**Amino acids and related amines in brown adipose tissue of sedentary adult male F344 rats**

This page covers brown adipose tissue from adult male Fischer 344 rats kept as sedentary controls alongside an eight-week endurance treadmill training program. The controls spent 15 minutes a day, five days a week, on a treadmill that was not moving. A targeted LC-MS/MS panel with isotope-labelled internal standards measured amino acids and related amines in the deproteinized tissue homogenate.

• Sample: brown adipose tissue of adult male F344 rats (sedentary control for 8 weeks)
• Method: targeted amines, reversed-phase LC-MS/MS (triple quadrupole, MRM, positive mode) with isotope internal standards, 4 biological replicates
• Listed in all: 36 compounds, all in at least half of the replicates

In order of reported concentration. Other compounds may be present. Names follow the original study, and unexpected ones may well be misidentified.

• Taurine
• Glutamine
• Alanine
• Glycine
• Phosphoethanolamine
• Anserine
• Serine
• Aspartic acid
• Glutamic acid
• Threonine
• Leucine
• Asparagine
• Lysine
• Valine
• Carnosine
• Proline
• Ethanolamine
• Phenylalanine
• Arginine
• Tyrosine
• Histidine
• Isoleucine
• Citrulline
• Methionine
• Tryptophan
• Hydroxyproline
• 1-Methylhistidine
• Ornithine
• 2-Aminobutyric acid
• 2-Aminoadipic acid
• 3-Methylhistidine
• 4-Aminobutyric acid
• Cysteine
• Sarcosine
• Cystathionine
• beta-Alanine

Taurine makes up the largest share, followed by glutamine, alanine and glycine, with phosphoethanolamine also a relatively large share. Anserine and carnosine are dipeptides characteristic of skeletal muscle, and some of their signal may come from muscle adjacent to the brown fat depot.